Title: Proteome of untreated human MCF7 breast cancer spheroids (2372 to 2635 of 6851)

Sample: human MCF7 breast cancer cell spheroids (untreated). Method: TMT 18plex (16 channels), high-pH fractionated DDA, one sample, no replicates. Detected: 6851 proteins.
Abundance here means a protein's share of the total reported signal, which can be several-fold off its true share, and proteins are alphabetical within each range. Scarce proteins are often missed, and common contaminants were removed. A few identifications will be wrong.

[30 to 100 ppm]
* AAAS
* ACAP2
* ACBD3
* ACSF2
* ACSS1
* ACTR1B
* ADPRS
* ADSL
* AGFG1
* ALAD
* ALKBH5
* ANAPC1
* ANKMY2
* AP1G2
* APPL1
* ARHGEF16
* ARHGEF2
* ARIH1
* ARMC9
* ASCC2
* ASH2L
* ATAD1
* ATP2C1
* ATP5MG
* ATP5PF
* ATP6AP2
* ATXN2
* BACC1
* BAG2
* BAZ2A
* BCAR1
* BCAS2
* BRD4
* BUD31
* CALCOCO2
* CARHSP1
* CASKIN2
* CDC23
* CDC27
* CDC42BPA
* CDYL
* CEBPB
* CENPF
* CEP131
* CHP1
* CHTOP
* CLCN7
* CLDN4
* COG4
* COG7
* COG8
* COL18A1
* COPS7A
* CPPED1
* CSTF2T
* DAAM1
* DAGLB
* DAP3
* DBR1
* DCK
* DCTN4
* DDAH1
* DDRGK1
* DDX20
* DENND4C
* DFFA
* DLGAP4
* DNAJB6
* DNAJC10
* DOP1B
* DPCD
* EARS2
* EED
* EEF2K
* EGLN1
* EIF3K
* EIF4E2
* EMC7
* EML3
* FAF1
* FANCI
* FAR1
* FAU
* FDFT1
* FN3KRP
* FTO
* GALNS
* GCA
* GGT1
* GM2A
* GNPNAT1
* GSTZ1
* GTF2E2
* GTF3C2
* GTF3C5
* GUK1
* HERC4
* HNRNPH2
* HOMER3
* HOOK1
* HPCAL1
* IGF1R
* IGF2BP3
* IKBKG
* ILK
* IMPA1
* IMUP
* INTS13
* IRF3
* IRGQ
* IRS1
* ISYNA1
* KIF3B
* KLC4
* KPNA4
* LANCL2
* LSM8
* LSR
* LTN1
* LUC7L
* LYPLAL1
* MAD1L1
* MAD2L1
* MAIP1
* MAP4K4
* ME2
* MFSD10
* MMGT1
* MORC2
* MRM3
* MRPL1
* MRPL45
* MRPL57
* MRPS22
* MSMO1
* NAB2
* NCSTN
* NDUFAF2
* NDUFB3
* NDUFS2
* NELFE
* NOP14
* NOTCH2
* NOVA2
* NPC1
* NUBP1
* NUP37
* NUP85
* OCLN
* ODR4
* OSBPL1A
* OSGEP
* OSGEPL1
* OXCT1
* PAK1
* PANK4
* PAPOLA
* PCCA
* PCLAF
* PCNT
* PDCD6
* PDPK1
* PEX3
* PHAX
* PHF2
* PIK3C2A
* PIN4
* PLPBP
* PODXL
* POGZ
* POLR2H
* POP1
* PPIL4
* PPIP5K2
* PPP4R2
* PPWD1
* PRCC
* PREX1
* PRIM1
* PSMB2
* PTPN6
* PTRH2
* PUS7
* PYCARD
* PYCR3
* QRICH1
* QSOX1
* RAB27A
* RAB3GAP1
* RABGEF1
* RABL3
* RBBP4
* RBM15
* RBM26
* RBM47
* RCC1
* RDH11
* RFC3
* RP2
* RSU1
* RTN3
* SAMM50
* SCAMP1
* SCO1
* SEC24A
* SETD7
* SEZ6L2
* SFSWAP
* SFXN2
* SHROOM2
* SLC25A20
* SMAP
* SMAP1
* SNX12
* SORT1
* SPG21
* SRI
* SRPK2
* SRSF5
* STAT5B
* STK11IP
* STX7
* STXBP1
* SUMO2
* SUN1
* TATDN1
* TCAF1
* TEX264
* THOC7
* TIMMDC1
* TMA16
* TMED1
* TMEM19
* TMEM205
* TMEM33
* TMEM97
* TMTC3
* TNPO3
* TRA2A
* TRIP13
* TRMT6
* TTLL12
* TUBG1
* UBAC1
* UBE2D1
* UBLCP1
* UBXN1
* UTP14A
* VAC14
* VAMP8
* VPS26B
* VPS33A
* VPS50
* VPS51
* VPS52
* VTI1A
* WASF2
* WDR36
* WDR87
* WIZ
* YES1
* YIPF3
* YY1
* ZNF512B